# Whole-cell proteome of Saccharomyces cerevisiae expressing a tagged Elo3 ER bait (rows 1–193 of 2710)

Yeast cells in which the ER fatty acid elongase Elo3 carries an affinity tag were grown in synthetic complete glucose medium and lysed. The lysate is the reference for ER membranes isolated through the Elo3 tag, an alternative bait to the reticulon Rtn1.

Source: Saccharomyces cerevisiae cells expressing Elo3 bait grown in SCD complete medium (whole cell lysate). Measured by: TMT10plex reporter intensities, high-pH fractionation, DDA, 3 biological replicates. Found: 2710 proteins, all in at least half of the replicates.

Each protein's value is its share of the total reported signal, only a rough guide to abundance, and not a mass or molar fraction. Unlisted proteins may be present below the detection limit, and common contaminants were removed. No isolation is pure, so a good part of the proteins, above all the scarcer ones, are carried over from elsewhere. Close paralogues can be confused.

1. CDC19, Pyruvate kinase 1 | 7200 ppm
2. FAS1, Fatty acid synthase subunit beta | 5900 ppm
3. MET6, 5-methyltetrahydropteroyltriglutamate--homocysteine methyltransferase | 5800 ppm
4. FAS2, Fatty acid synthase subunit alpha | 5800 ppm
5. EFT1, Elongation factor 2 | 5400 ppm, usual location: cytoplasm
6. TEF1, Elongation factor 1-alpha | 5200 ppm, usual location: cytoplasm and cytoskeleton
7. VMA1, V-type proton ATPase catalytic subunit A | 4800 ppm, usual location: vacuole
8. STI1, Heat shock protein STI1 | 4300 ppm, usual location: cytoplasm
9. YEF3, Elongation factor 3A | 4100 ppm, usual location: cytoplasm and cytosol
10. ACC1, Acetyl-CoA carboxylase | 4100 ppm, usual location: cytoplasm and endoplasmic reticulum
11. GRS1, Glycine--tRNA ligase 1, mitochondrial | 3900 ppm, usual location: cytoplasm and mitochondrion
12. PFK1, ATP-dependent 6-phosphofructokinase subunit alpha | 3700 ppm, usual location: cytoplasm and mitochondrion
13. CYS4, Cystathionine beta-synthase | 3700 ppm
14. VAS1, Valine--tRNA ligase, mitochondrial | 3600 ppm, usual location: cytoplasm and mitochondrion
15. URA2, Multifunctional protein URA2 | 3300 ppm, usual location: cytoplasm
16. HSP104, Heat shock protein 104 | 3300 ppm, usual location: cytoplasm and nucleus
17. PGK1, Phosphoglycerate kinase | 3200 ppm, usual location: cytoplasm and mitochondrion
18. SHM2, Serine hydroxymethyltransferase, cytosolic | 3200 ppm, usual location: cytoplasm
19. RPL5, Large ribosomal subunit protein uL18 | 3100 ppm, usual location: cytoplasm and nucleus
20. PDC1, Pyruvate decarboxylase isozyme 1 | 3100 ppm, usual location: cytoplasm and nucleus
21. RPS3, Small ribosomal subunit protein uS3 | 3000 ppm, usual location: cytoplasm
22. BFR1, Nuclear segregation protein BFR1 | 3000 ppm
23. FBA1, Fructose-bisphosphate aldolase | 2900 ppm
24. GUS1, Glutamate--tRNA ligase, cytoplasmic | 2800 ppm, usual location: cytoplasm and mitochondrion
25. ENO2, Enolase 2 | 2800 ppm, usual location: cytoplasm
26. PFK2, ATP-dependent 6-phosphofructokinase subunit beta | 2800 ppm, usual location: cytoplasm and mitochondrion
27. RPS16A, Small ribosomal subunit protein uS9A | 2700 ppm, usual location: cytoplasm
28. RPS4A, Small ribosomal subunit protein eS4A | 2700 ppm, usual location: cytoplasm
29. NIP1, Eukaryotic translation initiation factor 3 subunit C | 2600 ppm, usual location: cytoplasm
30. SCP160, Protein SCP160 | 2600 ppm, usual location: endoplasmic reticulum and nucleus
31. ACO1, Aconitate hydratase, mitochondrial | 2600 ppm, usual location: mitochondrion and cytoplasm
32. RPL10, Large ribosomal subunit protein uL16 | 2500 ppm, usual location: cytoplasm
33. PAB1, Polyadenylate-binding protein, cytoplasmic and nuclear | 2400 ppm, usual location: cytoplasm and nucleus
34. SSC1, Import motor subunit, mitochondrial | 2400 ppm, usual location: mitochondrion
35. RPG1, Eukaryotic translation initiation factor 3 subunit A | 2400 ppm, usual location: cytoplasm
36. CHC1, Clathrin heavy chain | 2400 ppm, usual location: cytoplasmic vesicle membrane and membrane
37. RPS6A, Small ribosomal subunit protein eS6A | 2300 ppm, usual location: cytoplasm and nucleus
38. KRS1, Lysine--tRNA ligase, cytoplasmic | 2300 ppm, usual location: cytoplasm
39. RPL1A, Large ribosomal subunit protein uL1A | 2300 ppm, usual location: cytoplasm
40. VMA2, V-type proton ATPase subunit B | 2300 ppm, usual location: vacuole
41. CDC48, Cell division control protein 48 | 2300 ppm, usual location: microsome and endoplasmic reticulum
42. ALA1, Alanine--tRNA ligase, mitochondrial | 2300 ppm, usual location: cytoplasm and mitochondrion
43. ALD6, Magnesium-activated aldehyde dehydrogenase, cytosolic | 2300 ppm, usual location: cytoplasm
44. ZUO1, Zuotin | 2200 ppm, usual location: cytoplasm
45. ARG1, Argininosuccinate synthase | 2200 ppm, usual location: cytoplasm
46. SAH1, Adenosylhomocysteinase | 2200 ppm
47. THR4, Threonine synthase | 2200 ppm
48. PGI1, Glucose-6-phosphate isomerase | 2200 ppm, usual location: cytoplasm and cytosol
49. STM1, Suppressor protein STM1 | 2200 ppm, usual location: cytoplasm and nucleus
50. HSP60, Heat shock protein 60, mitochondrial | 2200 ppm, usual location: mitochondrion
51. RPS17A, Small ribosomal subunit protein eS17A | 2100 ppm, usual location: cytoplasm
52. MES1, Methionine--tRNA ligase, cytoplasmic | 2100 ppm, usual location: cytoplasm
53. SHM1, Serine hydroxymethyltransferase, mitochondrial | 2100 ppm, usual location: mitochondrion
54. SSE1, Heat shock protein homolog SSE1 | 2100 ppm, usual location: cytoplasm
55. CDC60, Leucine--tRNA ligase, cytoplasmic | 2000 ppm, usual location: cytoplasm
56. NSR1, Nuclear localization sequence-binding protein | 2000 ppm, usual location: nucleus and nucleolus
57. RPS20, Small ribosomal subunit protein uS10 | 2000 ppm, usual location: cytoplasm
58. THS1, Threonine--tRNA ligase, cytoplasmic | 2000 ppm, usual location: cytoplasm
59. RRP5, rRNA biogenesis protein RRP5 | 2000 ppm, usual location: nucleus and nucleolus
60. GCN1, eIF-2-alpha kinase activator GCN1 | 2000 ppm, usual location: cytoplasm
61. CLU1, Clustered mitochondria protein 1 | 2000 ppm, usual location: cytoplasm
62. RPL3, Large ribosomal subunit protein uL3 | 2000 ppm, usual location: cytoplasm
63. RPA190, DNA-directed RNA polymerase I subunit RPA190 | 2000 ppm, usual location: nucleus and nucleolus
64. ZEO1, Protein ZEO1 | 2000 ppm, usual location: cell membrane
65. RPL20A, Large ribosomal subunit protein eL20A | 1900 ppm, usual location: cytoplasm
66. RPP0, Large ribosomal subunit protein uL10 | 1900 ppm, usual location: cytoplasm
67. GUA1, GMP synthase [glutamine-hydrolyzing] | 1900 ppm, usual location: cytoplasm and cytosol
68. SOD1, Superoxide dismutase [Cu-Zn] | 1900 ppm, usual location: cytoplasm and mitochondrion
69. RPL11A, Large ribosomal subunit protein uL5A | 1900 ppm, usual location: cytoplasm and nucleus
70. FUN12, Eukaryotic translation initiation factor 5B | 1900 ppm, usual location: cytoplasm
71. RPL25, Large ribosomal subunit protein uL23 | 1900 ppm, usual location: cytoplasm
72. DED1, ATP-dependent RNA helicase DED1 | 1900 ppm, usual location: cytoplasm
73. ADO1, Adenosine kinase | 1900 ppm
74. RPL35A, Large ribosomal subunit protein uL29A | 1900 ppm, usual location: cytoplasm
75. TAL1, Transaldolase | 1900 ppm
76. TIF1, ATP-dependent RNA helicase eIF4A | 1800 ppm, usual location: cytoplasm
77. HXK2, Hexokinase-2 | 1800 ppm
78. KAR2, Endoplasmic reticulum chaperone BiP | 1800 ppm, usual location: endoplasmic reticulum
79. RPO21, DNA-directed RNA polymerase II subunit RPB1 | 1800 ppm, usual location: nucleus
80. ILS1, Isoleucine--tRNA ligase, cytoplasmic | 1800 ppm, usual location: cytoplasm
81. RPS31, Ubiquitin-ribosomal protein eS31 fusion protein | 1800 ppm, usual location: cytoplasm and nucleus
82. ARC1, tRNA-aminoacylation cofactor ARC1 | 1700 ppm, usual location: cytoplasm
83. GPM1, Phosphoglycerate mutase 1 | 1700 ppm, usual location: cytoplasm and mitochondrion
84. RPN1, 26S proteasome regulatory subunit RPN1 | 1700 ppm
85. ADE57, Bifunctional purine biosynthetic protein ADE5,7 | 1700 ppm, usual location: cytoplasm
86. YDR341C, Arginine--tRNA ligase, cytoplasmic | 1700 ppm, usual location: cytoplasm and cytosol
87. PSA1, Mannose-1-phosphate guanyltransferase | 1700 ppm, usual location: cytoplasm
88. TPI1, Triosephosphate isomerase | 1600 ppm
89. NEW1, [NU+] prion formation protein 1 | 1600 ppm, usual location: cytoplasm and nucleus
90. FRS2, Phenylalanine--tRNA ligase alpha subunit | 1600 ppm, usual location: cytoplasm
91. ABP1, Actin-binding protein | 1600 ppm, usual location: cytoplasm and cytoskeleton
92. SPT5, Transcription elongation factor SPT5 | 1600 ppm, usual location: nucleus and mitochondrion
93. RPL30, Large ribosomal subunit protein eL30 | 1600 ppm, usual location: cytoplasm
94. ARO4, Phospho-2-dehydro-3-deoxyheptonate aldolase, tyrosine-inhibited | 1600 ppm
95. TIF4631, Eukaryotic initiation factor 4F subunit p150 | 1600 ppm, usual location: cytoplasm and p-body
96. TKL1, Transketolase 1 | 1600 ppm
97. NET1, Nucleolar protein NET1 | 1600 ppm, usual location: nucleus and nucleolus
98. SSZ1, Ribosome-associated complex subunit SSZ1 | 1600 ppm, usual location: cytoplasm
99. GLT1, Glutamate synthase [NADH] | 1600 ppm
100. ADE6, Phosphoribosylformylglycinamidine synthase | 1600 ppm, usual location: cytoplasm
101. PDI1, Protein disulfide-isomerase | 1600 ppm, usual location: endoplasmic reticulum
102. EDE1, EH domain-containing and endocytosis protein 1 | 1500 ppm, usual location: cytoplasm
103. TPS2, Trehalose-phosphatase | 1500 ppm, usual location: cytoplasm
104. ADE3, C-1-tetrahydrofolate synthase, cytoplasmic | 1500 ppm, usual location: cytoplasm and nucleus
105. HIS7, Imidazole glycerol phosphate synthase hisHF | 1500 ppm
106. RPL14A, Large ribosomal subunit protein eL14A | 1500 ppm, usual location: cytoplasm
107. DAK1, Dihydroxyacetone kinase 1 | 1500 ppm
108. CYS3, Cystathionine gamma-lyase | 1500 ppm, usual location: cytoplasm
109. UBA1, Ubiquitin-activating enzyme E1 1 | 1500 ppm, usual location: cytoplasm and nucleus
110. MDN1, Midasin | 1500 ppm, usual location: nucleus and nucleolus
111. OLA1, Obg-like ATPase 1 | 1500 ppm, usual location: cytoplasm
112. NOP13, Nucleolar protein 13 | 1500 ppm, usual location: nucleus and nucleolus
113. SUB2, ATP-dependent RNA helicase SUB2 | 1400 ppm, usual location: nucleus
114. RPN2, 26S proteasome regulatory subunit RPN2 | 1400 ppm
115. SSA1, Heat shock protein SSA1 | 1400 ppm, usual location: cytoplasm and secreted
116. HIS4, Histidine biosynthesis trifunctional protein | 1400 ppm
117. NOP58, Nucleolar protein 58 | 1400 ppm, usual location: nucleus and nucleolus
118. OYE2, NADPH dehydrogenase 2 | 1400 ppm, usual location: cytoplasm and nucleus
119. EIS1, Eisosome protein 1 | 1400 ppm, usual location: cytoplasmic granule and cell membrane
120. TPM1, Tropomyosin-1 | 1400 ppm, usual location: cytoplasm and cytoskeleton
121. ADK1, Adenylate kinase | 1400 ppm, usual location: cytoplasm and cytosol
122. KGD1, 2-oxoglutarate dehydrogenase, mitochondrial | 1400 ppm, usual location: mitochondrion
123. ARG5,6, Protein ARG5,6, mitochondrial | 1400 ppm, usual location: mitochondrion
124. CPA2, Carbamoyl phosphate synthase arginine-specific large chain | 1400 ppm, usual location: cytoplasm
125. ADH1, Alcohol dehydrogenase 1 | 1400 ppm, usual location: cytoplasm
126. LSC2, Succinate--CoA ligase [ADP-forming] subunit beta, mitochondrial | 1400 ppm, usual location: mitochondrion
127. SPA2, Protein SPA2 | 1400 ppm, usual location: cell tip
128. ERG13, Hydroxymethylglutaryl-CoA synthase | 1300 ppm
129. CDC3, Cell division control protein 3 | 1300 ppm, usual location: membrane and bud neck
130. TIF3, Eukaryotic translation initiation factor 4B | 1300 ppm
131. ARB1, ABC transporter ATP-binding protein ARB1 | 1300 ppm, usual location: cytoplasm and nucleus
132. GLN4, Glutamine--tRNA ligase | 1300 ppm
133. LEU1, 3-isopropylmalate dehydratase | 1300 ppm
134. GLN1, Glutamine synthetase | 1300 ppm, usual location: cytoplasm
135. INO1, Inositol-3-phosphate synthase | 1300 ppm, usual location: cytoplasm
136. HOM6, Homoserine dehydrogenase | 1300 ppm
137. GUK1, Guanylate kinase | 1300 ppm
138. SEC53, Phosphomannomutase | 1300 ppm, usual location: cytoplasm
139. RPS18A, Small ribosomal subunit protein uS13A | 1300 ppm, usual location: cytoplasm
140. UGP1, UTP--glucose-1-phosphate uridylyltransferase | 1300 ppm
141. ARO2, Chorismate synthase ARO2 | 1300 ppm
142. SGT2, Small glutamine-rich tetratricopeptide repeat-containing protein 2 | 1300 ppm, usual location: cytoplasm
143. NOP1, rRNA 2'-O-methyltransferase fibrillarin | 1300 ppm, usual location: nucleus and nucleolus
144. ACS2, Acetyl-coenzyme A synthetase 2 | 1300 ppm, usual location: cytoplasm and nucleus
145. RPS26A, Small ribosomal subunit protein eS26A | 1200 ppm, usual location: cytoplasm
146. RSP5, E3 ubiquitin-protein ligase RSP5 | 1200 ppm, usual location: cytoplasm and nucleus
147. NOC2, Nucleolar complex protein 2 | 1200 ppm, usual location: nucleus and nucleolus
148. SSA2, Heat shock protein SSA2 | 1200 ppm, usual location: cytoplasm and secreted
149. SAM1, S-adenosylmethionine synthase 1 | 1200 ppm
150. YOL098C, Uncharacterized protein YOL098C | 1200 ppm
151. TYS1, Tyrosine--tRNA ligase, cytoplasmic | 1200 ppm, usual location: cytoplasm and nucleus
152. CCT5, T-complex protein 1 subunit epsilon | 1200 ppm, usual location: cytoplasm
153. HSC82, ATP-dependent molecular chaperone HSC82 | 1200 ppm, usual location: cytoplasm and mitochondrion
154. FRS1, Phenylalanine--tRNA ligase beta subunit | 1200 ppm, usual location: cytoplasm
155. RPL32, Large ribosomal subunit protein eL32 | 1200 ppm, usual location: cytoplasm
156. SES1, Serine--tRNA ligase, cytoplasmic | 1200 ppm, usual location: cytoplasm and cytosol
157. ATP2, ATP synthase subunit beta, mitochondrial | 1200 ppm, usual location: mitochondrion
158. HOM2, Aspartate-semialdehyde dehydrogenase | 1200 ppm, usual location: cytoplasm and cytosol
159. PRT1, Eukaryotic translation initiation factor 3 subunit B | 1200 ppm, usual location: cytoplasm
160. DBP2, ATP-dependent RNA helicase DBP2 | 1200 ppm, usual location: cytoplasm and nucleus
161. SUP35, Eukaryotic peptide chain release factor GTP-binding subunit | 1200 ppm, usual location: cytoplasm
162. RAS2, Ras-like protein 2 | 1200 ppm, usual location: cell membrane
163. IDP1, Isocitrate dehydrogenase [NADP], mitochondrial | 1200 ppm, usual location: mitochondrion
164. DEF1, RNA polymerase II degradation factor 1 | 1200 ppm, usual location: cytoplasm and nucleus
165. RPS8A, Small ribosomal subunit protein eS8A | 1200 ppm, usual location: cytoplasm
166. LSB3, LAS seventeen-binding protein 3 | 1200 ppm, usual location: cytoplasm
167. LYS2, L-2-aminoadipate reductase | 1200 ppm
168. FRD1, Fumarate reductase 1 | 1200 ppm, usual location: cytoplasm
169. VPS1, Vacuolar protein sorting-associated protein 1 | 1100 ppm, usual location: cytoplasm and cytoskeleton
170. RPS0A, Small ribosomal subunit protein uS2A | 1100 ppm, usual location: cytoplasm
171. TMA19, Translationally-controlled tumor protein homolog | 1100 ppm, usual location: cytoplasm and cytoskeleton
172. CCT3, T-complex protein 1 subunit gamma | 1100 ppm, usual location: cytoplasm
173. SRO9, RNA-binding protein SRO9 | 1100 ppm, usual location: cytoplasm
174. ENO1, Enolase 1 | 1100 ppm, usual location: cytoplasm
175. NOP7, Pescadillo homolog | 1100 ppm, usual location: nucleus and nucleolus
176. RSC8, Chromatin structure-remodeling complex protein RSC8 | 1100 ppm, usual location: nucleus
177. SPT6, Transcription elongation factor SPT6 | 1100 ppm, usual location: nucleus and chromosome
178. CCT8, T-complex protein 1 subunit theta | 1100 ppm, usual location: cytoplasm
179. COP1, Coatomer subunit alpha | 1100 ppm, usual location: cytoplasm and Golgi
180. HSP12, 12 kDa heat shock protein | 1100 ppm
181. CPR1, Peptidyl-prolyl cis-trans isomerase | 1100 ppm, usual location: cytoplasm and nucleus
182. IPP1, Inorganic pyrophosphatase | 1100 ppm, usual location: cytoplasm
183. DED81, Asparagine--tRNA ligase, cytoplasmic | 1100 ppm, usual location: cytoplasm and cytosol
184. ARO8, Aromatic/aminoadipate aminotransferase 1 | 1100 ppm, usual location: cytoplasm
185. RPL6B, Large ribosomal subunit protein eL6B | 1100 ppm, usual location: cytoplasm
186. ILV3, Dihydroxy-acid dehydratase, mitochondrial | 1100 ppm, usual location: mitochondrion
187. YHR020W, Putative proline--tRNA ligase YHR020W | 1100 ppm
188. RPL19A, Large ribosomal subunit protein eL19A | 1100 ppm, usual location: cytoplasm
189. ILV2, Acetolactate synthase catalytic subunit, mitochondrial | 1100 ppm, usual location: mitochondrion
190. PUS1, tRNA pseudouridine synthase 1 | 1100 ppm, usual location: nucleus
191. MIS1, C-1-tetrahydrofolate synthase, mitochondrial | 1100 ppm, usual location: mitochondrion
192. YGR130C, Uncharacterized protein YGR130C | 1100 ppm
193. MET5, Sulfite reductase [NADPH] subunit beta | 1100 ppm, usual location: cytoplasm

Abundant cytosolic enzymes lead the list: pyruvate kinase CDC19, the fatty acid synthase subunits, MET6, and the translation elongation factors.